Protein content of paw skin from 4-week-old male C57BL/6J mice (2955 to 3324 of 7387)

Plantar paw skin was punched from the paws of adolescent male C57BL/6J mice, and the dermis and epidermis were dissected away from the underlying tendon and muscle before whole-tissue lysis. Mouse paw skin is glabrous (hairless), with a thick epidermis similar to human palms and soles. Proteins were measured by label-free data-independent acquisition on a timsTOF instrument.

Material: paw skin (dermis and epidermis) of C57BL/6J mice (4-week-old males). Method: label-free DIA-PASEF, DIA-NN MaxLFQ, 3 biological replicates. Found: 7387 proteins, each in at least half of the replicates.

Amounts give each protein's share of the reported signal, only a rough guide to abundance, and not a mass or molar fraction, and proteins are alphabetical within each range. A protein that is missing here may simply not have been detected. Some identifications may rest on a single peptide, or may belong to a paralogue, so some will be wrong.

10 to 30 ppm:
gene,accession,name
Aak1,Q3UHJ0,AP2-associated protein kinase 1
Abca12,E9Q876,Glucosylceramide transporter ABCA12
Abhd16a,Q9Z1Q2,Phosphatidylserine lipase ABHD16A
Acacb,E9Q4Z2,Acetyl-CoA carboxylase 2
Acss1,Q99NB1,"Acetyl-coenzyme A synthetase 2-like, mitochondrial"
Adam17,Q9Z0F8,Disintegrin and metalloproteinase domain-containing protein 17
Adnp,Q9Z103,Activity-dependent neuroprotector homeobox protein
Ado,Q6PDY2,2-aminoethanethiol dioxygenase
Agrn,A2ASQ1,Agrin
Agt,P11859,Angiotensinogen
Akap13,E9Q394,A-kinase anchor protein 13
Akr1d1,Q8VCX1,Aldo-keto reductase family 1 member D1
Aldh1a1/Aldh1a7,P24549,Aldehyde dehydrogenase 1A1
Ammecr1,Q9JHT5,Nuclear protein AMMECR1
Ampd1/Ampd3,Q3V1D3,AMP deaminase 1
Ampd2,Q9DBT5,AMP deaminase 2
Angptl2,Q9R045,Angiopoietin-related protein 2
Ano10,Q8BH79,Anoctamin-10
Ano6,Q6P9J9,Anoctamin-6
Ap3m1,Q9JKC8,AP-3 complex subunit mu-1
Apod,P51910,Apolipoprotein D
Araf,P04627,Serine/threonine-protein kinase A-Raf
Armc10,Q9D0L7,Armadillo repeat-containing protein 10
Atl2,Q6PA06,Atlastin-2
Atp9a,O70228,Probable phospholipid-transporting ATPase IIA
Atxn3,Q9CVD2,Ataxin-3
Atxn7l3b,Q3UD01,Ataxin-7-like protein 3B
Awat1,A2ADU9,Acyl-CoA wax alcohol acyltransferase 1
Babam2,Q8K3W0,BRISC and BRCA1-A complex member 2
Bag2,Q91YN9,BAG family molecular chaperone regulator 2
Bag5,Q8CI32,BAG family molecular chaperone regulator 5
Bak1,O08734,Bcl-2 homologous antagonist/killer
Baz1b,Q9Z277,Tyrosine-protein kinase BAZ1B
Bnip1,Q6QD59,Vesicle transport protein SEC20
Bop1,P97452,Ribosome biogenesis protein BOP1
Bysl,O54825,Bystin
C8g,Q8VCG4,Complement component C8 gamma chain
Ca6,P18761,Carbonic anhydrase 6
Camk1/Camk1d,Q91YS8,Calcium/calmodulin-dependent protein kinase type 1
Camk1d,Q8BW96,Calcium/calmodulin-dependent protein kinase type 1D
Casp8,O89110,Caspase-8
Ccdc93,Q7TQK5,Coiled-coil domain-containing protein 93
Cd207,Q8VBX4,C-type lectin domain family 4 member K
Cd248,Q91V98,Endosialin
Cd99,Q8VCN6,CD99 antigen
Cdc42bpb,Q7TT50,Serine/threonine-protein kinase MRCK beta
Cdc42bpg,Q80UW5,Serine/threonine-protein kinase MRCK gamma
Cdc42ep4,Q9JM96,Cdc42 effector protein 4
Cdk11b,P24788,Cyclin-dependent kinase 11B
Cdkn2aip,Q8BI72,CDKN2A-interacting protein
Cds1,P98191,Phosphatidate cytidylyltransferase 1
Cebpa,P53566,CCAAT/enhancer-binding protein alpha
Cenpv,Q9CXS4,Centromere protein V
Cfi,Q61129,Complement factor I
Cgn,P59242,Cingulin
Chad,O55226,Chondroadherin
Cherp,Q8CGZ0,Calcium homeostasis endoplasmic reticulum protein
Clasp2,Q8BRT1,CLIP-associating protein 2
Clpx,Q9JHS4,"ATP-dependent clpX-like chaperone, mitochondrial"
Cnot9,Q9JKY0,CCR4-NOT transcription complex subunit 9
Cog6,Q8R3I3,Conserved oligomeric Golgi complex subunit 6
Cog7,Q3UM29,Conserved oligomeric Golgi complex subunit 7
Commd1,Q8K4M5,COMM domain-containing protein 1
Commd4,Q9CQ02,COMM domain-containing protein 4
Coq9,Q8K1Z0,"Ubiquinone biosynthesis protein COQ9, mitochondrial"
Cpd,O89001,Carboxypeptidase D
Cpsf1,Q9EPU4,Cleavage and polyadenylation specificity factor subunit 1
Cpsf2,O35218,Cleavage and polyadenylation specificity factor subunit 2
Cryab,P23927,Alpha-crystallin B chain
Cryz,P47199,Quinone oxidoreductase
Cryzl1,Q921W4,Quinone oxidoreductase-like protein 1
Cstf1,Q99LC2,Cleavage stimulation factor subunit 1
Ctnnbl1,Q9CWL8,Beta-catenin-like protein 1
Ctsk,P55097,Cathepsin K
Cul4b,A2A432,Cullin-4B
Cyb5r1,Q9DB73,NADH-cytochrome b5 reductase 1
Deptor,Q570Y9,DEP domain-containing mTOR-interacting protein
Dgka,O88673,Diacylglycerol kinase alpha
Dhx29,Q6PGC1,ATP-dependent RNA helicase DHX29
Dlg2,Q91XM9,Disks large homolog 2
Dmd,P11531,Dystrophin
Dnajb2/Dnajb6,Q9QYI5,DnaJ homolog subfamily B member 2
Dnajb6/Dnajb7,O54946,DnaJ homolog subfamily B member 6
Dnase1l2,Q9D1G0,Deoxyribonuclease-1-like 2
Dock7,Q8R1A4,Dedicator of cytokinesis protein 7
Dohh,Q99LN9,Deoxyhypusine hydroxylase
Drap1,Q9D6N5,Dr1-associated corepressor
Dsc2,P55292,Desmocollin-2
Dusp3,Q9D7X3,Dual specificity protein phosphatase 3
Dynlt3,P56387,Dynein light chain Tctex-type 3
Eef1e1,Q9D1M4,Eukaryotic translation elongation factor 1 epsilon-1
Efemp2,Q9WVJ9,EGF-containing fibulin-like extracellular matrix protein 2
Eif4a2,P10630,Eukaryotic initiation factor 4A-II
Emg1,O35130,Ribosomal RNA small subunit methyltransferase NEP1
Eml1,Q05BC3,Echinoderm microtubule-associated protein-like 1
Epm2aip1,Q8VEH5,EPM2A-interacting protein 1
Epn3,Q91W69,Epsin-3
Erc1,Q99MI1,ELKS/Rab6-interacting/CAST family member 1
Ergic3,Q9CQE7,Endoplasmic reticulum-Golgi intermediate compartment protein 3
Eri3,Q8C460,ERI1 exoribonuclease 3
Ero1a,Q8R180,ERO1-like protein alpha
Exosc5,Q9CRA8,Exosome complex component RRP46
Fam98a,Q3TJZ6,Protein FAM98A
Farp1,F8VPU2,"FERM, ARHGEF and pleckstrin domain-containing protein 1"
Fbln1,Q08879,Fibulin-1
Fbxo22,Q78JE5,F-box only protein 22
Fermt3,Q8K1B8,Fermitin family homolog 3
Fmo2,Q8K2I3,Dimethylaniline monooxygenase [N-oxide-forming] 2
Fn3krp,Q8K274,Ketosamine-3-kinase
Fnbp1,Q80TY0,Formin-binding protein 1
Frg1,P97376,Protein FRG1
FRRS1,Q8K385,Ferric-chelate reductase 1
Fxr2,Q9WVR4,RNA-binding protein FXR2
Fyttd1,Q91Z49,UAP56-interacting factor
Gabpa,Q00422,GA-binding protein alpha chain
Galnt7,Q80VA0,N-acetylgalactosaminyltransferase 7
Gatad2a,Q8CHY6,Transcriptional repressor p66 alpha
Gatd1,Q8BFQ8,Glutamine amidotransferase-like class 1 domain-containing protein 1
Gdpd3,Q99LY2,Lysophospholipase D GDPD3
Gfm1,Q8K0D5,"Elongation factor G, mitochondrial"
Gigyf2,Q6Y7W8,GRB10-interacting GYF protein 2
Glmp,Q9JHJ3,Glycosylated lysosomal membrane protein
Golga7,Q91W53,Golgin subfamily A member 7
Golim4,Q8BXA1,Golgi integral membrane protein 4
Gosr2,O35166,Golgi SNAP receptor complex member 2
Gpc1,Q9QZF2,Glypican-1
Gpkow,Q56A08,G-patch domain and KOW motifs-containing protein
Gripap1,Q8VD04,GRIP1-associated protein 1
Grk2,Q99MK8,Beta-adrenergic receptor kinase 1
Gsdmd,Q9D8T2,Gasdermin-D
Gstt1,Q64471,Glutathione S-transferase theta-1
Gusb,P12265,Beta-glucuronidase
Gyg1,Q9R062,Glycogenin-1
H2-Ab1,H2-Ab1,
H6pd,Q8CFX1,GDH/6PGL endoplasmic bifunctional protein
Heatr3,Q8BQM4,HEAT repeat-containing protein 3
Hexa,P29416,Beta-hexosaminidase subunit alpha
Hgsnat,Q3UDW8,Heparan-alpha-glucosaminide N-acetyltransferase
Hmbs,P22907,Porphobilinogen deaminase
Homer1/Homer2/Homer3,Q9Z2Y3,Homer protein homolog 1
Homer2,Q9QWW1,Homer protein homolog 2
Hs1bp3,Q3TC93,HCLS1-binding protein 3
Hspa14,Q99M31,Heat shock 70 kDa protein 14
Htatsf1,Q8BGC0,17S U2 SnRNP complex component HTATSF1
Htra2,Q9JIY5,"Serine protease HTRA2, mitochondrial"
Igf2r,Q07113,Cation-independent mannose-6-phosphate receptor
Ik,Q9Z1M8,Protein Red
Ilvbl,Q8BU33,2-hydroxyacyl-CoA lyase 2
Inpp5f,Q8CDA1,Phosphatidylinositide phosphatase SAC2
Inpp5k,Q8C5L6,Inositol polyphosphate 5-phosphatase K
Ipo9,Q91YE6,Importin-9
Irf2bp2,E9Q1P8,Interferon regulatory factor 2-binding protein 2
Itih3,Q61704,Inter-alpha-trypsin inhibitor heavy chain H3
Ivl,P48997,Involucrin
Jak1,P52332,Tyrosine-protein kinase JAK1
Kcmf1,Q80UY2,E3 ubiquitin-protein ligase KCMF1
Krt28,A6BLY7,"Keratin, type I cytoskeletal 28"
Krt42,Q6IFX2,"Keratin, type I cytoskeletal 42"
Krtap6-5,Q925H3,Keratin-associated protein 6-5
L1cam,P11627,Neural cell adhesion molecule L1
Lancl2,Q9JJK2,LanC-like protein 2
Larp4,Q8BWW4,La-related protein 4
Larp4b,Q6A0A2,La-related protein 4B
Ldah,Q8BVA5,Lipid droplet-associated hydrolase
Lipe,P54310,Hormone-sensitive lipase
Lpcat2,Q8BYI6,Lysophosphatidylcholine acyltransferase 2
Lrba,Q9ESE1,Lipopolysaccharide-responsive and beige-like anchor protein
Lrrc40,Q9CRC8,Leucine-rich repeat-containing protein 40
Lsg1,Q3UM18,Large subunit GTPase 1 homolog
Mab21l4,Q8CEZ4,Protein mab-21-like 4
Macrod1,Q922B1,ADP-ribose glycohydrolase MACROD1
Man1a1,P45700,"Mannosyl-oligosaccharide 1,2-alpha-mannosidase IA"
Man2b1,O09159,Lysosomal alpha-mannosidase
Manba,Q8K2I4,Beta-mannosidase
Map1b,P14873,Microtubule-associated protein 1B
Map3k20,Q9ESL4,Mitogen-activated protein kinase kinase kinase 20
Map4k5,Q8BPM2,Mitogen-activated protein kinase kinase kinase kinase 5
Mapkapk2/Mapkapk3,P49138,MAP kinase-activated protein kinase 2
Mapkapk3,Q3UMW7,MAP kinase-activated protein kinase 3
Mettl26,Q9DCS2,Methyltransferase-like 26
Mfsd5,Q921Y4,Molybdate-anion transporter
Mia2,Q91ZV0,Melanoma inhibitory activity protein 2
Micos13,Q8R404,MICOS complex subunit MIC13
Mocs3,A2BDX3,Adenylyltransferase and sulfurtransferase MOCS3
Moxd1,Q9CXI3,DBH-like monooxygenase protein 1
Mpp7,Q8BVD5,MAGUK p55 subfamily member 7
Mprip,P97434,Myosin phosphatase Rho-interacting protein
Mrpl22,Q8BU88,Large ribosomal subunit protein uL22m
Mrpl40,Q9Z2Q5,Large ribosomal subunit protein mL40
Mrpl58,Q8R035,Large ribosomal subunit protein mL62
Mrps22,Q9CXW2,Small ribosomal subunit protein mS22
Mtch1,Q791T5,Mitochondrial carrier homolog 1
Mtm1,Q9Z2C5,Myotubularin
Mtpn,P62774,Myotrophin
Mtx2,O88441,Metaxin-2
Mypn/Palld,Q5DTJ9,Myopalladin
Naa35,Q6PHQ8,"N-alpha-acetyltransferase 35, NatC auxiliary subunit"
Nat2,P50295,Arylamine N-acetyltransferase 2
Nceh1,Q8BLF1,Neutral cholesterol ester hydrolase 1
Ndrg2,Q9QYG0,Protein NDRG2
Ndufa1,O35683,NADH dehydrogenase [ubiquinone] 1 alpha subcomplex subunit 1
Ndufaf2,Q59J78,NADH dehydrogenase [ubiquinone] 1 alpha subcomplex assembly factor 2
Nfs1,Q9Z1J3,Cysteine desulfurase
Nfyb,P63139,Nuclear transcription factor Y subunit beta
Ngly1,Q9JI78,Peptide-N(4)-(N-acetyl-beta-glucosaminyl)asparagine amidase
Ngp,O08692,Neutrophilic granule protein
Nifk,Q91VE6,MKI67 FHA domain-interacting nucleolar phosphoprotein
Noc2l,Q9WV70,Nucleolar complex protein 2 homolog
Nol6,Q8R5K4,Nucleolar protein 6
Nop16,Q9CPT5,Nucleolar protein 16
Nr3c1,P06537,Glucocorticoid receptor
Ntmt1,Q8R2U4,N-terminal Xaa-Pro-Lys N-methyltransferase 1
Nudt2,P56380,Bis(5'-nucleosyl)-tetraphosphatase [asymmetrical]
Nudt4,Q8R2U6,Diphosphoinositol polyphosphate phosphohydrolase 2
Nudt6,Q8CH40,Nucleoside diphosphate-linked moiety X motif 6
Nup50,Q9JIH2,Nuclear pore complex protein Nup50
Otud6b,Q8K2H2,Deubiquitinase OTUD6B
P3h1,Q3V1T4,Prolyl 3-hydroxylase 1
Pak1ip1,Q9DCE5,p21-activated protein kinase-interacting protein 1
Pard3,Q99NH2,Partitioning defective 3 homolog
Pcyt2,Q922E4,Ethanolamine-phosphate cytidylyltransferase
Pdia5,Q921X9,Protein disulfide-isomerase A5
Pdp1,Q3UV70,"[Pyruvate dehydrogenase [acetyl-transferring]]-phosphatase 1, mitochondrial"
Pds5b,Q4VA53,Sister chromatid cohesion protein PDS5 homolog B
Pef1,Q8BFY6,Peflin
Pex14,Q9R0A0,Peroxisomal membrane protein PEX14
Pex19,Q8VCI5,Peroxisomal biogenesis factor 19
Pf4,Q9Z126,Platelet factor 4
Pfdn2,O70591,Prefoldin subunit 2
Pgap1,Q3UUQ7,GPI inositol-deacylase
Phyhip,Q8K0S0,Phytanoyl-CoA hydroxylase-interacting protein
Pigt,Q8BXQ2,GPI-anchor transamidase component PIGT
Pip4k2c,Q91XU3,Phosphatidylinositol 5-phosphate 4-kinase type-2 gamma
Plcg2,Q8CIH5,"1-phosphatidylinositol 4,5-bisphosphate phosphodiesterase gamma-2"
Plekhf1,Q3TB82,Pleckstrin homology domain-containing family F member 1
Plekhf2,Q91WB4,Pleckstrin homology domain-containing family F member 2
Plekho2,Q8K124,Pleckstrin homology domain-containing family O member 2
Plscr3,Q9JIZ9,Phospholipid scramblase 3
Poldip2,Q91VA6,Polymerase delta-interacting protein 2
Poldip3,Q8BG81,Polymerase delta-interacting protein 3
Polr2c,P97760,DNA-directed RNA polymerase II subunit RPB3
Prkaa1,Q5EG47,5'-AMP-activated protein kinase catalytic subunit alpha-1
Prkacb,P68181,cAMP-dependent protein kinase catalytic subunit beta
Prkar2b,P31324,cAMP-dependent protein kinase type II-beta regulatory subunit
Prrc2a,Q7TSC1,Protein PRRC2A
Psme4,Q5SSW2,Proteasome activator complex subunit 4
Psmg1,Q9JK23,Proteasome assembly chaperone 1
Pten,O08586,"Phosphatidylinositol 3,4,5-trisphosphate 3-phosphatase and dual-specificity protein phosphatase PTEN"
Ptges,Q9JM51,Prostaglandin E synthase
Ptpn13,Q64512,Tyrosine-protein phosphatase non-receptor type 13
Ptpn23,Q6PB44,Tyrosine-protein phosphatase non-receptor type 23
Ptpra,P18052,Receptor-type tyrosine-protein phosphatase alpha
Ptprc,P06800,Receptor-type tyrosine-protein phosphatase C
Pum1/Pum2,Q80U78,Pumilio homolog 1
Pycr3,Q9DCC4,Pyrroline-5-carboxylate reductase 3
Qrich1,Q3UA37,Transcriptional regulator QRICH1
Rab33b,O35963,Ras-related protein Rab-33B
Rab3gap1,Q80UJ7,Rab3 GTPase-activating protein catalytic subunit
Rab3gap2,Q8BMG7,Rab3 GTPase-activating protein non-catalytic subunit
Rab4a/Rab4b,P56371,Ras-related protein Rab-4A
Ralbp1,Q62172,RalA-binding protein 1
Ranbp10,Q6VN19,Ran-binding protein 10
Rbm7,Q9CQT2,RNA-binding protein 7
Rbms1,Q91W59,"RNA-binding motif, single-stranded-interacting protein 1"
Rbp1,Q00915,Retinol-binding protein 1
Rdh16/Rdh7,O54909,Retinol dehydrogenase 16
Rdh7,O88451,Retinol dehydrogenase 7
Relch,Q148V7,RAB11-binding protein RELCH
Rfc3,Q8R323,Replication factor C subunit 3
Ric8a,Q3TIR3,Chaperone Ric-8A
Rida,P52760,2-iminobutanoate/2-iminopropanoate deaminase
Ripk1,Q60855,Receptor-interacting serine/threonine-protein kinase 1
Rnf20,Q5DTM8,E3 ubiquitin-protein ligase BRE1A
Rps6kb2,Q9Z1M4,Ribosomal protein S6 kinase beta-2
RtcA,Q9D7H3,RNA 3'-terminal phosphate cyclase
Rwdd4,Q9CPR1,RWD domain-containing protein 4
Sap18,O55128,Histone deacetylase complex subunit SAP18
Sarg,Q8BI29,Specifically androgen-regulated gene protein
Scamp4,Q9JKV5,Secretory carrier-associated membrane protein 4
Sec24a,Q3U2P1,Protein transport protein Sec24A
Seh1l,Q8R2U0,Nucleoporin SEH1
Serpina6,Q06770,Corticosteroid-binding globulin
Serpinb13,Q8CDC0,Serpin B13
Sesn2,P58043,Sestrin-2
Sf3b4,Q8QZY9,Splicing factor 3B subunit 4
Sf3b6,P59708,Splicing factor 3B subunit 6
Sh3pxd2b,A2AAY5,SH3 and PX domain-containing protein 2B
Slc9a1,Q61165,Sodium/hydrogen exchanger 1
Smad2/Smad3,Q62432,Mothers against decapentaplegic homolog 2
Smc2,Q8CG48,Structural maintenance of chromosomes protein 2
Smchd1,Q6P5D8,Structural maintenance of chromosomes flexible hinge domain-containing protein 1
Snrpc,Q62241,U1 small nuclear ribonucleoprotein C
Snrpf,P62307,Small nuclear ribonucleoprotein F
Snta1,Q61234,Alpha-1-syntrophin
Snx4,Q91YJ2,Sorting nexin-4
Soat1,Q61263,Sterol O-acyltransferase 1
Sptlc2,P97363,Serine palmitoyltransferase 2
Src,P05480,Proto-oncogene tyrosine-protein kinase Src
Stab1,Q8R4Y4,Stabilin-1
Stam2,O88811,Signal transducing adapter molecule 2
Stau1,Q9Z108,Double-stranded RNA-binding protein Staufen homolog 1
Strn3,Q9ERG2,Striatin-3
Stx5,Q8K1E0,Syntaxin-5
Stxbp2,Q64324,Syntaxin-binding protein 2
Sumf2,Q8BPG6,Inactive C-alpha-formylglycine-generating enzyme 2
Surf6,P70279,Surfeit locus protein 6
Swap70,Q6A028,Switch-associated protein 70
Syne3,Q4FZC9,Nesprin-3
Synm,Q70IV5,Synemin
Tamm41,Q3TUH1,"Phosphatidate cytidylyltransferase, mitochondrial"
Tbc1d17,Q8BYH7,TBC1 domain family member 17
Tdrd3,Q91W18,Tudor domain-containing protein 3
Tes,P47226,Testin
Tfam,P40630,"Transcription factor A, mitochondrial"
Thbs1,P35441,Thrombospondin-1
Thoc3,Q8VE80,THO complex subunit 3
Thoc5,Q8BKT7,THO complex subunit 5 homolog
Thoc6,Q5U4D9,THO complex subunit 6 homolog
Timm23,Q9WTQ8,Mitochondrial import inner membrane translocase subunit Tim23
Tle1/Tle3,Q62440,Transducin-like enhancer protein 1
Tmco1,Q921L3,Calcium load-activated calcium channel
Tmem106b,Q80X71,Transmembrane protein 106B
Tmem123,Q91Z22,Porimin
Tmem167a,Q9CR64,Protein kish-A
Tmem214,Q8BM55,Transmembrane protein 214
Tmem258,P61166,Dolichyl-diphosphooligosaccharide--protein glycosyltransferase subunit TMEM258
Tmem70,Q921N7,"Transmembrane protein 70, mitochondrial"
Tmem87a,Q8BXN9,Transmembrane protein 87A
Tmprss11d,Q8VHK8,Transmembrane protease serine 11D
Tnpo2,Q99LG2,Transportin-2
Tpsb2,P21845,Tryptase beta-2
Tradd,Q3U0V2,Tumor necrosis factor receptor type 1-associated DEATH domain protein
Trappc1,Q5NCF2,Trafficking protein particle complex subunit 1
Trappc11,B2RXC1,Trafficking protein particle complex subunit 11
Trappc2l,Q9JME7,Trafficking protein particle complex subunit 2-like protein
Trex1,Q91XB0,Three-prime repair exonuclease 1
Trim47,Q8C0E3,E3 ubiquitin-protein ligase TRIM47
Ttc27,Q8CD92,Tetratricopeptide repeat protein 27
Twf2,Q9Z0P5,Twinfilin-2
Ubap2,Q91VX2,Ubiquitin-associated protein 2
Ube2d1,P61080,Ubiquitin-conjugating enzyme E2 D1
Ube2o,Q6ZPJ3,(E3-independent) E2 ubiquitin-conjugating enzyme UBE2O
Ube3c,Q80U95,Ubiquitin-protein ligase E3C
Ube4b,Q9ES00,Ubiquitin conjugation factor E4 B
Ubqln1,Q8R317,Ubiquilin-1
Ugt1a7,Q6ZQM8,UDP-glucuronosyltransferase 1A7
Unc119b,Q8C4B4,Protein unc-119 homolog B
Uqcrb,Q9D855,Cytochrome b-c1 complex subunit 7
Usp24,B1AY13,Ubiquitin carboxyl-terminal hydrolase 24
Utp3,Q9JI13,Something about silencing protein 10
Vac14,Q80WQ2,Protein VAC14 homolog
Vamp7,P70280,Vesicle-associated membrane protein 7
Vit,Q8VHI5,Vitrin
Vps26c,O35075,Vacuolar protein sorting-associated protein 26C
Vps33b,P59016,Vacuolar protein sorting-associated protein 33B
Vps51,Q3UVL4,Vacuolar protein sorting-associated protein 51 homolog
Vps52,Q8C754,Vacuolar protein sorting-associated protein 52 homolog
Washc4,Q3UMB9,WASH complex subunit 4
Wbp11,Q923D5,WW domain-binding protein 11
Wdfy2,Q8BUB4,WD repeat and FYVE domain-containing protein 2
Wdr13,Q91V09,WD repeat-containing protein 13
Wdr26,Q8C6G8,WD repeat-containing protein 26
Wdr43,Q6ZQL4,WD repeat-containing protein 43
Wipi2,Q80W47,WD repeat domain phosphoinositide-interacting protein 2
Xpo4,Q9ESJ0,Exportin-4
Xrcc6,P23475,X-ray repair cross-complementing protein 6
Yme1l1,O88967,ATP-dependent zinc metalloprotease YME1L1
Zc3h18,Q0P678,Zinc finger CCCH domain-containing protein 18
Zfpl1,Q9DB43,Zinc finger protein-like 1
Zfr,O88532,Zinc finger RNA-binding protein